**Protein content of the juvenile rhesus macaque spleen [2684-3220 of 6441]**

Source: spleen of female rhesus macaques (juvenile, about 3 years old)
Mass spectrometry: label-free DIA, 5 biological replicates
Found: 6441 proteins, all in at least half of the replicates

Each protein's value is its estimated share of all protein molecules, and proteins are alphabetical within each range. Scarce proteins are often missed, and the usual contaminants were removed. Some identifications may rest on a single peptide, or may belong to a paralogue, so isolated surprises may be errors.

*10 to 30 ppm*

| gene or accession | name |
| --- | --- |
| A0A0H4LDU5 | Immunglobulin light chain variable region |
| A0A0H4LVA9 | Immunglobulin light chain variable region |
| A0A1D5Q150 |  |
| A0A1D5Q253 |  |
| A0A1D5Q284 |  |
| A0A1D5Q3J7 |  |
| A0A1D5Q3K4 |  |
| A0A1D5Q443 |  |
| A0A1D5Q4H9 |  |
| A0A1D5Q4S4 |  |
| A0A1D5Q547 |  |
| A0A1D5Q690 |  |
| A0A1D5Q761 |  |
| A0A1D5Q7E8 |  |
| A0A1D5Q808 |  |
| A0A1D5Q8S7 |  |
| A0A1D5QBC6 |  |
| A0A1D5QBP0 |  |
| A0A1D5QCQ2 |  |
| A0A1D5QD48 |  |
| A0A1D5QE17 |  |
| A0A1D5QEF5 |  |
| A0A1D5QEX4 |  |
| A0A1D5QFG0 |  |
| A0A1D5QFL4 |  |
| A0A1D5QFW4 |  |
| A0A1D5QG92 |  |
| A0A1D5QGF0 |  |
| A0A1D5QGM1 |  |
| A0A1D5QJG0 |  |
| A0A1D5QJW4 |  |
| A0A1D5QL47 |  |
| A0A1D5QLS5 |  |
| A0A1D5QNQ0 |  |
| A0A1D5QTZ3 |  |
| A0A1D5QUA2 |  |
| A0A1D5QUF7 |  |
| A0A1D5QW16 |  |
| A0A1D5QW71 |  |
| A0A1D5QY08 |  |
| A0A1D5QY74 |  |
| A0A1D5R167 |  |
| A0A1D5R3E6 |  |
| A0A1D5R4B0 |  |
| A0A1D5R5C9 |  |
| A0A1D5R6X7 |  |
| A0A1D5R7C2 |  |
| A0A1D5R999 |  |
| A0A1D5RCC9 |  |
| A0A1D5RCP6 |  |
| A0A1D5REK6 |  |
| A0A1D5RGM3 |  |
| A0A1D5RHY7 |  |
| A0A1D5RIU6 |  |
| A0A1D5RL12 |  |
| A0A1D5RL49 |  |
| A0A1D5RL55 |  |
| AASDHPPT | L-aminoadipate-semialdehyde dehydrogenase-phosphopantetheinyl transferase |
| AASS | Alpha-aminoadipic semialdehyde synthase, mitochondrial |
| ABHD11 | sn-1-specific diacylglycerol lipase ABHD11 |
| ABHD6 | Monoacylglycerol lipase ABHD6 |
| ABR | Active breakpoint cluster region-related protein |
| ACAP1 | Arf-GAP with coiled-coil, ANK repeat and PH domain-containing protein |
| ACP2 | Lysosomal acid phosphatase |
| ACP5 | Tartrate-resistant acid phosphatase type 5 |
| ACSF3 | Malonate--CoA ligase ACSF3, mitochondrial |
| ACTR8 | Actin-related protein 8 |
| ADI1 | Acireductone dioxygenase |
| ADIC | Complement C1q subcomponent subunit A |
| ADO | 2-aminoethanethiol dioxygenase |
| AFM | Afamin |
| AHNAK2 | Protein AHNAK2 |
| AKT1 | RAC-alpha serine/threonine-protein kinase |
| ALAD | Delta-aminolevulinic acid dehydratase |
| ALDH3B1 | Aldehyde dehydrogenase |
| ANK2 | Ankyrin 2 |
| AP3M2 | AP-3 complex subunit mu-2 |
| APOOL | MICOS complex subunit |
| AQR | RNA helicase aquarius |
| ARAP1 | Phosphodiesterase |
| ARAP2 | Arf-GAP with Rho-GAP domain, ANK repeat and PH domain-containing protein 2 |
| ARFGAP2 | ADP-ribosylation factor GTPase-activating protein 2 |
| ARHGAP27 | Rho GTPase activating protein 27 |
| ARHGAP9 | Rho GTPase activating protein 9 |
| ARHGEF6 | Rho guanine nucleotide exchange factor 6 |
| ARIH1 | E3 ubiquitin-protein ligase ARIH1 |
| ARL6IP1 | ARL6 interacting reticulophagy regulator 1 |
| ARMC8 | Armadillo repeat-containing protein 8 |
| ARMT1 | Sugar phosphate phosphatase |
| ASAP1 | ArfGAP with SH3 domain, ankyrin repeat and PH domain 1 |
| ATE1 | Arginyl-tRNA--protein transferase 1 |
| ATP13A2 | Polyamine-transporting ATPase 13A2 |
| ATP5MJ | ATP synthase membrane subunit j |
| ATP6V0A1 | V-type proton ATPase subunit a |
| ATP6V1D | V-type proton ATPase subunit D |
| ATRN | Attractin |
| ATXN3 | ubiquitinyl hydrolase 1 |
| BABAM1 | BRISC and BRCA1-A complex member 1 |
| BABAM2 | BRISC and BRCA1-A complex member 2 |
| BCL7C | BAF chromatin remodeling complex subunit BCL7C |
| BDH1 | D-beta-hydroxybutyrate dehydrogenase, mitochondrial |
| BID | BH3-interacting domain death agonist |
| BLNK | B-cell linker protein isoform 1 |
| BLTP3A | Bridge-like lipid transfer protein family member 3A |
| BOLA1 | BolA-like protein 1 |
| BORCS5 | BLOC-1-related complex subunit 5 |
| BRD4 | Bromodomain containing 4 |
| BTNL9 | RING-type E3 ubiquitin transferase |
| BZW2 | eIF5-mimic protein 1 |
| C16H17orf49 | BPTF-associated chromatin complex component 1 |
| C1S | Complement C1s subcomponent |
| CARM1 | Histone-arginine methyltransferase CARM1 |
| CAV2 | Caveolin |
| CBFB | Core-binding factor subunit beta |
| CBL | E3 ubiquitin-protein ligase CBL |
| CBR4 | 3-oxoacyl-[acyl-carrier-protein] reductase |
| CCDC124 | Coiled-coil domain containing 124 |
| CCDC25 | Coiled-coil domain-containing protein 25 |
| CCDC6 | Coiled-coil domain containing 6 |
| CD163L1 | CD163 molecule like 1 |
| CD200 | OX-2 membrane glycoprotein |
| CD5 | SRCR domain-containing protein |
| CD55 | Complement decay-accelerating factor |
| CD79B | B-cell antigen receptor complex-associated protein beta chain |
| CDC73 | Parafibromin |
| CDK5RAP3 | CDK5 regulatory subunit-associated protein 3 |
| CDK9 | Cyclin-dependent kinase 9 |
| CEACAM6 | CEA cell adhesion molecule 5 |
| CEMIP2 | hyaluronoglucosaminidase |
| CFAP20 | Cilia and flagella associated protein 20 |
| CHORDC1 | Cysteine and histidine-rich domain-containing protein 1 |
| CHTOP | Chromatin target of PRMT1 |
| CIAPIN1 | Anamorsin |
| CNOT3 | CCR4-NOT transcription complex subunit 3 |
| COA6 | Cytochrome c oxidase assembly factor 6 homolog |
| COMMD1 | COMM domain-containing protein 1 |
| COMMD8 | COMM domain containing 8 |
| COX16 | Cytochrome c oxidase assembly protein COX16 homolog, mitochondrial |
| CRBN | Protein cereblon |
| CRYZ | Quinone oxidoreductase |
| CSNK1A1 | Casein kinase I isoform alpha |
| CST3 | Cystatin-C |
| CTR9 | RNA polymerase-associated protein CTR9 homolog |
| CWF19L1 | CWF19-like protein 1 |
| CYGB | Cytoglobin |
| D2HGDH | D-2-hydroxyglutarate dehydrogenase, mitochondrial |
| DCP1A | 5'-(N(7)-methylguanosine 5'-triphospho)-[mRNA] hydrolase |
| DDX18 | ATP-dependent RNA helicase |
| DDX47 | Probable ATP-dependent RNA helicase DDX47 |
| DFFA | DNA fragmentation factor subunit alpha |
| DHODH | Haptoglobin |
| DHRS7 | Dehydrogenase/reductase 7 |
| DIAPH2 | Diaphanous related formin 2 |
| DNAJA3 | DnaJ homolog subfamily A member 3, mitochondrial |
| DNAJC19 | Mitochondrial import inner membrane translocase subunit TIM14 |
| DNPH1 | 2'-deoxynucleoside 5'-phosphate N-hydrolase 1 |
| DOCK10 | Dedicator of cytokinesis 10 |
| DOK2 | Docking protein 2 |
| DPP4 | Dipeptidyl peptidase 4 |
| DTD2 | D-aminoacyl-tRNA deacylase 2 |
| DTNB | Dystrobrevin |
| DYNLT1 | Dynein light chain Tctex-type 1 |
| EEPD1 | Endonuclease/exonuclease/phosphatase family domain-containing protein 1 |
| EFEMP1 | EGF-containing fibulin-like extracellular matrix protein 1 |
| EFL1 | Elongation factor like GTPase 1 |
| EGK_00189 | phosphopyruvate hydratase |
| EGK_00637 | Phosphopantothenate--cysteine ligase |
| EGK_01855 | Niban 1/2/3 domain-containing protein |
| EGK_02132 | Translin-associated protein X |
| EGK_02313 | Double-stranded RNA-binding protein Staufen homolog 1 |
| EGK_02794 | Armadillo repeat protein deleted in velo-cardio-facial syndrome |
| EGK_02840 | Ig-like domain-containing protein |
| EGK_02851 | Ig-like domain-containing protein |
| EGK_03208 | Ethanolamine kinase |
| EGK_05837 | Tetraspanin |
| EGK_06290 | RRM domain-containing protein |
| EGK_06629 | Nuclear pore complex protein Nup98-Nup96 |
| EGK_06790 | DUF1907 domain-containing protein |
| EGK_06975 | Vacuolar protein sorting-associated protein 11 homolog |
| EGK_07164 | Protein PAXX |
| EGK_08216 | Zinc phosphodiesterase ELAC protein 2 |
| EGK_08447 | MitoNEET-related protein 2 |
| EGK_09898 | BOS complex subunit NCLN |
| EGK_10361 | GATA-type domain-containing protein |
| EGK_11038 | Leukocyte receptor cluster member 4 |
| EGK_11240 | Fibronectin type-III domain-containing protein |
| EGK_11325 | ADP-ribosylhydrolase ARH1 |
| EGK_11721 | LIM domain-containing protein 1 |
| EGK_11884 | Phosphatidylinositol 4,5-bisphosphate 3-kinase catalytic subunit alpha isoform |
| EGK_12540 | Uncharacterized protein |
| EGK_13649 | Argininosuccinate lyase |
| EGK_13993 | Immediate early response 3-interacting protein 1 |
| EGK_14743 | Anaphylatoxin-like domain-containing protein |
| EGK_15245 | Nesprin-1 |
| EGK_15318 | mitogen-activated protein kinase kinase kinase |
| EGK_16010 | Complement factor I |
| EGK_16133 | ATP-binding cassette sub-family E member 1 |
| EGK_17997 | Ig-like domain-containing protein |
| EGK_18241 | Reticulon |
| EGK_18277 | Nesprin-2 |
| EGK_18623 | Ig-like domain-containing protein |
| EGK_18699 | Mitochondrial peptide methionine sulfoxide reductase |
| EGK_19345 | Protein scribble homolog |
| EGK_19405 | Nucleolar GTP-binding protein 1 |
| EGK_19744 | J domain-containing protein |
| EGK_19960 | Pyridine nucleotide-disulfide oxidoreductase domain-containing protein 2 |
| EIF2AK2 | Interferon-induced, double-stranded RNA-activated protein kinase |
| EIF2B1 | Translation initiation factor eIF2B subunit alpha |
| EIF2B4 | Translation initiation factor eIF2B subunit delta |
| EIF5B | Eukaryotic translation initiation factor 5B |
| ELMO2 | Engulfment and cell motility 2 |
| ELP5 | Elongator complex protein 5 |
| EMB | Embigin |
| EMG1 | 18S rRNA (pseudouridine(1248)-N1)-methyltransferase |
| ENDOD1 | Endonuclease domain containing 1 |
| EPHB4 | Ephrin type-B receptor 4 |
| EPHX2 | Bifunctional epoxide hydrolase 2 |
| EVI2B | Ecotropic viral integration site 2B |
| EXOSC4 | Exosome complex component RRP41 |
| EXOSC6 | Exosome complex component MTR3 |
| F6PU89 |  |
| F6QAL8 |  |
| F6QBD9 |  |
| F6R8A7 |  |
| F6RF11 |  |
| F6RW81 |  |
| F6S387 |  |
| F6T9P0 |  |
| F6TW34 | Conserved oligomeric Golgi complex subunit 8 |
| F6U3G9 |  |
| F6VD19 |  |
| F6W1Y8 |  |
| F6W271 |  |
| F6WPP9 |  |
| F6XVG6 |  |
| F6Y3G0 |  |
| F6Y8E2 |  |
| F6YPE2 |  |
| F6YRM1 |  |
| F6Z628 |  |
| F6Z7B1 |  |
| F6ZD52 |  |
| F6ZWZ7 |  |
| F7AS16 |  |
| F7AS65 |  |
| F7B2W8 |  |
| F7BTC4 |  |
| F7C564 |  |
| F7CDQ0 |  |
| F7CKN8 |  |
| F7EFW1 | Ectonucleoside triphosphate diphosphohydrolase 1 |
| F7F4P7 |  |
| F7FG46 | Thioredoxin domain-containing protein 12 |
| F7G828 |  |
| F7GM52 |  |
| F7GVL8 |  |
| F7GVM8 |  |
| F7GWU2 |  |
| F7GXP6 |  |
| F7GZF7 |  |
| F7GZV9 |  |
| F7HEK8 |  |
| F7HEQ3 |  |
| F7HF51 |  |
| F7HI13 |  |
| F7HJI6 |  |
| F7HQL2 |  |
| F7HTP1 |  |
| FAF2 | FAS-associated factor 2 |
| FAHD1 | Oxaloacetate tautomerase FAHD1, mitochondrial |
| FARP1 | FERM, ARHGEF and pleckstrin domain-containing protein 1 |
| FCER2 | Fc epsilon receptor II |
| FIBP | FGF1 intracellular binding protein |
| FLI1 | Fli-1 proto-onco, ETS transcription factor |
| FMOD | Fibromodulin |
| FRG1 | Protein FRG1 |
| FTO | Alpha-ketoglutarate-dependent dioxygenase FTO |
| G6PC3 | Glucose-6-phosphatase |
| G7MJ16 |  |
| G7NA88 |  |
| GAA | Lysosomal alpha-glucosidase |
| GABPA | GA-binding protein alpha chain |
| GAPVD1 | GTPase-activating protein and VPS9 domain-containing protein 1 |
| GDPD2 | Glycerophosphodiester phosphodiesterase domain containing 2 |
| GFM1 | Elongation factor G, mitochondrial |
| GFM2 | Ribosome-releasing factor 2, mitochondrial |
| GFPT1 | Glutamine--fructose-6-phosphate aminotransferase [isomerizing] 1 |
| GGA2 | Golgi associated, gamma adaptin ear containing, ARF binding protein 2 |
| GGA3 | Golgi associated, gamma adaptin ear containing, ARF binding protein 3 |
| GGACT | Gamma-glutamylaminecyclotransferase |
| GGT1 | Gamma-glutamyltransferase 1 |
| GMPPA | Mannose-1-phosphate guanylyltransferase regulatory subunit alpha |
| GNAI1 | Guanine nucleotide-binding protein G(i) subunit alpha-1 |
| GNPDA2 | Glucosamine-6-phosphate isomerase |
| GOLM1 | Golgi membrane protein 1 |
| GPAA1 | Glycosylphosphatidylinositol anchor attachment 1 |
| GPCPD1 | Glycerophosphocholine phosphodiesterase GPCPD1 |
| GPLD1 | Phosphatidylinositol-glycan-specific phospholipase D |
| GUCY1A1 | Guanylate cyclase soluble subunit alpha-1 |
| HAT1 | Histone acetyltransferase type B catalytic subunit |
| HBG | Hemoglobin subunit gamma |
| HDDC2 | HD domain containing 2 |
| HDGFL2 | Hepatoma-derived growth factor-related protein 2 |
| HDHD5 | Haloacid dehalogenase-like hydrolase domain-containing 5 |
| HIBCH | 3-hydroxyisobutyryl-CoA hydrolase |
| HIF1AN | Hypoxia-inducible factor 1-alpha inhibitor |
| HIST1H4K | Histone H4 |
| HMGCL | Hydroxymethylglutaryl-CoA lyase, mitochondrial |
| HS1BP3 | HCLS1-binding protein 3 |
| HSDL1 | Inactive hydroxysteroid dehydrogenase-like protein 1 |
| HSPB6 | Heat shock protein beta-6 |
| HSPBP1 | Hsp70-binding protein 1 |
| HSPE1 | 10 kDa heat shock protein, mitochondrial |
| INF2 | Inverted formin-2 |
| IRAG2 | Inositol 1,4,5-triphosphate receptor associated 2 |
| ISG20 | Interferon stimulated exonuclease 20 |
| ISOC1 | Isochorismatase domain-containing protein 1 |
| ITIH4 | Inter-alpha-trypsin inhibitor heavy chain 4 |
| ITSN1 | Intersectin-1 |
| IWS1 | Protein IWS1 homolog |
| JAGN1 | Protein jagunal homolog 1 |
| JPT1 | Jupiter microtubule associated homolog 1 |
| KANK3 | KN motif and ankyrin repeat domains 3 |
| KDM4B | Lysine-specific demethylase 4B |
| KHDRBS3 | KH RNA binding domain containing, signal transduction associated 3 |
| KIF1B | plus-end-directed kinesin ATPase |
| KIF2A | Kinesin-like protein |
| KLF5 | Progesterone immunomodulatory binding factor 1 |
| KPNA3 | Importin subunit alpha |
| LAMB2 | Laminin subunit beta-2 |
| LANCL2 | LanC-like protein 2 |
| LIN7A | Protein lin-7 homolog |
| LOC695158 | Guanylate binding protein 7 |
| LOC702046 | Serpin B6 |
| LOC713683 | arachidonate 12-lipoxygenase |
| LOC716188 | Nipsnap homolog 3B |
| LOC720345 | Gamma-glutamyltransferase 5 |
| LOC721200 | Uncharacterized protein |
| LOC722485 | Aldo-keto reductase family 1 member C8 |
| LPCAT1 | Lysophosphatidylcholine acyltransferase 1 |
| LRBA | Lipopolysaccharide-responsive and beige-like anchor protein |
| LRRK2 | Leucine-rich repeat serine/threonine-protein kinase 2 |
| MACROD1 | MACRO domain-containing protein 1 |
| MAFG | Transcription factor MafG |
| Mamu-F | MHC class I protein |
| MAN2C1 | Alpha-mannosidase 2C1 |
| MANBA | Beta-mannosidase |
| MAP1S | Microtubule-associated protein 1S |
| MAP2K2 | Dual specificity mitogen-activated protein kinase kinase 2 |
| MAP2K3 | mitogen-activated protein kinase kinase |
| MAP3K21 | Mitogen-activated protein kinase kinase kinase |
| MAPRE3 | Microtubule-associated protein RP/EB family member 3 |
| MARC2 | Mitochondrial amidoxime reducing component 2 |
| MBD2 | Methyl-CpG binding domain protein 2 |
| MBP | Myelin basic protein |
| MFSD10 | Major facilitator superfamily domain-containing protein 10 |
| MMP8 | Matrix metallopeptidase 8 |
| MPI | Mannose-6-phosphate isomerase |
| MPZL1 | Myelin protein zero like 1 |
| MRPL20 | Large ribosomal subunit protein bL20m |
| MRPS11 | Small ribosomal subunit protein uS11m |
| MRRF | Ribosome-recycling factor, mitochondrial |
| MSH3 | DNA mismatch repair protein MSH3 |
| MTX2 | Metaxin-2 |
| MYCBP | MYC binding protein |
| MYL10 | Myosin light chain 10 |
| MYO9B | Myosin-IXb isoform 1 |
| N4BP2L2 | NEDD4 binding protein 2 like 2 |
| NCF4 | Neutrophil cytosol factor 4 |
| NDRG3 | NDRG family member 3 |
| NDUFB1 | NADH dehydrogenase [ubiquinone] 1 beta subcomplex subunit 1 |
| NDUFB7 | NADH dehydrogenase [ubiquinone] 1 beta subcomplex subunit 7 |
| NDUFV3 | NADH:ubiquinone oxidoreductase subunit V3 |
| NELFA | Negative elongation factor A |
| NFIA | Nuclear factor 1 |
| NIBAN2 | Protein Niban 2 |
| NIBAN3 | Niban apoptosis regulator 3 |
| NID1 | Nidogen-1 |
| NMI | N-myc and STAT interactor |
| NOLC1 | Nucleolar and coiled-body phosphoprotein 1 |
| NOP10 | H/ACA ribonucleoprotein complex subunit 3 |
| NR2F2 | Nuclear receptor subfamily 2 group F member 2 |
| NRAS | small monomeric GTPase |
| NSDHL | Sterol-4-alpha-carboxylate 3-dehydrogenase, decarboxylating |
| NUDT2 | Bis(5'-nucleosyl)-tetraphosphatase [asymmetrical] |
| NUP153 | Nuclear pore complex protein Nup153 |
| NUP155 | Nuclear pore complex protein Nup155 |
| NUP214 | Nuclear pore complex protein Nup214 |
| NUP43 | Nucleoporin 43 |
| OAS3 | 2'-5'-oligoadenylate synthase 3 |
| OGT | UDP-N-acetylglucosamine--peptide N-acetylglucosaminyltransferase 110 kDa subunit |
| OLFM4 | Olfactomedin 4 |
| OVGP1 | Methylosome protein WDR77 |
| PABPC5 | Polyadenylate-binding protein 5 |
| PACS1 | Phosphofurin acidic cluster sorting protein 1 |
| PADI2 | Protein-arginine deiminase |
| PAF1 | RNA polymerase II-associated factor 1 homolog |
| PARP4 | Poly [ADP-ribose] polymerase |
| PARVG | Parvin gamma |
| PCCA | Propionyl-CoA carboxylase alpha chain, mitochondrial |
| PDPR | Pyruvate dehydrogenase phosphatase regulatory subunit, mitochondrial |
| PELP1 | Proline, glutamate and leucine rich protein 1 |
| PEX14 | Peroxisomal membrane protein PEX14 |
| PFDN4 | Prefoldin subunit 4 |
| PHF6 | PHD finger protein 6 |
| PI4K2A | Phosphatidylinositol 4-kinase type 2 |
| PLAAT4 | Phospholipase A and acyltransferase 4 |
| PLCG1 | 1-phosphatidylinositol 4,5-bisphosphate phosphodiesterase gamma |
| PLCH1 | Phosphoinositide phospholipase C |
| PLPP3 | Phospholipid phosphatase 3 |
| PMPCA | Mitochondrial-processing peptidase subunit alpha |
| PNPT1 | Polyribonucleotide nucleotidyltransferase 1, mitochondrial |
| PODXL | Podocalyxin |
| POLDIP3 | Polymerase delta-interacting protein 3 |
| POLR2C | DNA-directed RNA polymerase II subunit RPB3 |
| POLR2K | DNA-directed RNA polymerases I, II, and III subunit RPABC4 |
| PPFIBP1 | Liprin-beta-1 isoform 1 |
| PPM1B | Protein phosphatase 1B |
| PPM1G | protein-serine/threonine phosphatase |
| PPM1N | Probable protein phosphatase 1N |
| PPOX | Protoporphyrinogen oxidase |
| PPP2R5A | Serine/threonine-protein phosphatase 2A 56 kDa regulatory subunit |
| PPP6R3 | Protein phosphatase 6 regulatory subunit 3 |
| PRCC | Proline rich mitotic checkpoint control factor |
| PRKRA | Interferon-inducible double-stranded RNA-dependent protein kinase activator A |
| PTCD3 | Small ribosomal subunit protein mS39 |
| PYCARD | Apoptosis-associated speck-like protein containing a CARD |
| PYHIN1 | Pyrin and HIN domain family member 1 |
| QTRT1 | Queuine tRNA-ribosyltransferase catalytic subunit 1 |
| RAB11FIP5 | Rab11 family-interacting protein 5 |
| RAB19 | Ras-related protein Rab-19 |
| RAB3D | Ras-related protein Rab-3 |
| RAB3GAP2 | RAB3 GTPase activating non-catalytic protein subunit 2 |
| RAB9A | small monomeric GTPase |
| RABGGTA | Geranylgeranyl transferase type-2 subunit alpha |
| RAD21 | RAD21 cohesin complex component |
| RAD50 | DNA repair protein RAD50 |
| RALGAPA2 | Ral GTPase activating protein catalytic subunit alpha 2 |
| RALGPS2 | Ral GEF with PH domain and SH3 binding motif 2 |
| RAPGEF2 | Rap guanine nucleotide exchange factor 2 |
| RBBP5 | Retinoblastoma-binding protein 5 |
| RBM15 | RNA-binding protein 15 |
| RBMS1 | RNA binding motif single stranded interacting protein 1 |
| REL | REL proto-onco, NF-kB subunit |
| RETN | Resistin |
| RFC2 | Replication factor C subunit 2 |
| RFC4 | Replication factor C subunit 4 |
| RGS19 | Regulator of G-protein signaling 19 |
| RIC8A | Synembryn |
| RILPL2 | RILP-like protein 2 |
| RMDN1 | Regulator of microtubule dynamics protein 1 |
| RNF126 | E3 ubiquitin-protein ligase RNF126 |
| RNF144A | E3 ubiquitin-protein ligase RNF144A |
| RPAP3 | RNA polymerase II-associated protein 3 |
| RPS6KA4 | non-specific serine/threonine protein kinase |
| RRP9 | U3 small nucleolar RNA-interacting protein 2 |
| SAT2 | Spermidine/spermine N1-acetyltransferase family member 2 |
| SCAF8 | SR-related CTD associated factor 8 |
| SCFD1 | Sec1 family domain-containing protein 1 |
| SEC11C | Signal peptidase complex catalytic subunit SEC11 |
| SEC61B | Protein transport protein Sec61 subunit beta |
| SERPINA3 | Alpha-1-antichymotrypsin |
| SF3B5 | Splicing factor 3B subunit 5 |
| SGPL1 | Sphingosine-1-phosphate lyase 1 |
| SKAP2 | Src kinase-associated phosphoprotein 2 |
| SLC16A7 | Monocarboxylate transporter 2 |
| SLC22A18 | Solute carrier family 22 member 18 |
| SLC25A20 | Mitochondrial carnitine/acylcarnitine carrier protein |
| SLC33A1 | Acetyl-coenzyme A transporter 1 |
| SLC41A1 | Ras-related protein Rab |
| SMS | Spermine synthase |
| SNAP29 | Synaptosomal-associated protein 29 |
| SNAPIN | SNARE-associated protein Snapin |
| SON | SON DNA and RNA binding protein |
| SORBS1 | Sorbin and SH3 domain containing 1 |
| SORD | Sorbitol dehydrogenase |
| SPART | Spartin |
| SPICE1 | Spindle and centriole-associated protein 1 |
| SRP72 | Signal recognition particle 72 |
| SSPN | Sarcospan |
| ST5 | Suppression of tumorigenicity 5 protein isoform 1 |
| STAT6 | Signal transducer and activator of transcription |
| STRIP1 | Striatin-interacting protein 1 |
| STRN3 | Striatin-3 |
| STX4 | Syntaxin-4 |
| SUPT4H1 | Transcription elongation factor SPT4 |
| TBC1D10A | TBC1 domain family member 10A |
| TBC1D10C | Carabin |
| TBC1D13 | TBC1 domain family member 13 |
| TBC1D5 | TBC1 domain family member 5 |
| THADA | tRNA (32-2'-O)-methyltransferase regulator THADA |
| THG1L | tRNA(His) guanylyltransferase |
| TIA1 | TIA1 cytotoxic granule associated RNA binding protein |
| TJP2 | Tight junction protein 2 |
| TM9SF2 | Transmembrane 9 superfamily member |
| TMCO1 | Calcium load-activated calcium channel |
| TMED7 | Transmembrane emp24 domain-containing protein 7 |
| TMEM258 | Dolichyl-diphosphooligosaccharide-protein glycosyltransferase subunit TMEM258 |
| TMEM97 | Transmembrane protein 97 |
| TMUB1 | Transmembrane and ubiquitin-like domain-containing protein 1 |
| TRAM1 | Translocating chain-associated membrane protein |
| TRAPPC1 | Potassium voltage-gated channel subfamily A regulatory beta subunit 3 |
| TRAPPC13 | Trafficking protein particle complex subunit 13 |
| TRAPPC5 | Trafficking protein particle complex subunit 5 |
| TREML1 | Triggering receptor expressed on myeloid cells like 1 |
| TRPM7 | Signal peptide peptidase-like 2A |
| TSSC4 | U5 small nuclear ribonucleoprotein TSSC4 |
| TST | Sulfurtransferase |
| TTI1 | TELO2 interacting protein 1 |
| TTLL12 | Tubulin--tyrosine ligase-like protein 12 |
| TXNRD2 | thioredoxin-disulfide reductase (NADPH) |
| UBAP2L | Ubiquitin associated protein 2 like |
| UBE2A | Ubiquitin conjugating enzyme E2 A |
| UBL5 | Ubiquitin-like protein 5 |
| UBOX5 | RING finger protein 37 |
| UBQLN4 | Ubiquilin-4 |
| UNC13D | Protein unc-13 homolog D |
| UROD | Uroporphyrinogen decarboxylase |
| UTRN | Utrophin |
| VIPAS39 | Spermatogenesis-defective protein 39 homolog |
| VPS18 | Vacuolar protein sorting-associated protein 18 homolog |
| VTI1B | Vesicle transport through interaction with t-SNAREs 1B |
| WBP2 | WW domain binding protein 2 |
| WDR18 | WD repeat-containing protein 18 |
| WDR37 | WD repeat-containing protein 37 |
| WDR44 | WD repeat-containing protein 44 |
| WDR7 | WD repeat-containing protein 7 |
| WDR81 | WD repeat-containing protein 81 |
| XAB2 | Pre-mRNA-splicing factor SYF1 |
| XPO7 | Exportin-7 |
| YY1AP1 | Gon-4 like |
| ZCCHC8 | Zinc finger CCHC domain-containing protein 8 |
| ZNF428 | Zinc finger protein 428 |
| ZZEF1 | Zinc finger ZZ-type and EF-hand domain containing 1 |

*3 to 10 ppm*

| gene | protein |
| --- | --- |
| CNOT11 | CCR4-NOT transcription complex subunit 11 |
| RGS10 | Regulator of G protein signaling 10 |
| SMARCB1 | SWI/SNF-related matrix-associated actin-dependent regulator of chromatin subfamily B member 1 |